**Small molecules identified in mouse oesophagus extracts from a Trypanosoma cruzi infection study**

Oesophagus tissue was taken from mice infected with Trypanosoma cruzi, the parasite that causes Chagas disease, and from uninfected mice, at 12 and 89 days, which roughly cover the acute and chronic phases. Chronic Chagas disease can damage the nerves of the gut wall and lead to an enlarged, poorly moving oesophagus. Extracts were analysed by liquid chromatography with tandem mass spectrometry in positive ion mode, and compounds were named by matching fragment spectra to reference libraries.

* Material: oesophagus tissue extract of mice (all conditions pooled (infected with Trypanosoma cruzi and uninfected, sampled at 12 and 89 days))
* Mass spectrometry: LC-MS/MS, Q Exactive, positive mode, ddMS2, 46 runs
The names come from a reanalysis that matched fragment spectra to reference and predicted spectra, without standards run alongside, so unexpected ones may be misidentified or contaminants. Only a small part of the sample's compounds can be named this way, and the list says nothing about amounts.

| Molecule | Runs seen in |
| --- | --- |
| Glycerophosphocholine | 46/46 |
| Tryptophan | 45/46 |
| Glutamic acid | 44/46 |
| Methionine | 44/46 |
| Arginine | 41/46 |
| Pantothenic acid | 40/46 |
| Glutamine | 35/46 |
| Taurine | 28/46 |
| Cholic acid | 13/46 |
| Anserine | 11/46 |
| CAR 2:0 | 10/46 |
| Phenylalanine | 9/46 |
| Histamine | 8/46 |
| Spermine | 7/46 |
| N1-Acetylspermidine | 6/46 |
| Histidine | 5/46 |
| Spermidine | 5/46 |
| Creatine | 4/46 |
| Inosine | 3/46 |

Most of the named compounds are common amino acids and small polar metabolites, with glycerophosphocholine, tryptophan, glutamic acid and methionine identified in nearly every run. Anserine is a histidine dipeptide typical of skeletal muscle, which fits the striated muscle that forms the muscle wall of the rodent oesophagus. Polyamines (spermine, spermidine, N1-acetylspermidine) and histamine also appear, while cholic acid, a bile acid, may partly reflect blood or bile in the tissue.